Title: Chlorocebus sabaeus UBXN4, UBX domain protein 4

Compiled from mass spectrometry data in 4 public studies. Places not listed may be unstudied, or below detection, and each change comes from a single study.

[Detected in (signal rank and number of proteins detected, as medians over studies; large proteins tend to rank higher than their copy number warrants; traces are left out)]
COS-7 cells: #1500 of 7900 (1 study)
Vero E6 cells (Chlorocebus sabaeus with Severe acute respiratory syndrome coronavirus 2): #1200 of 4400 (3 studies, 900 to 4000)
Vero E6 cells: #2200 of 5100 (2 studies, 440 to 3900)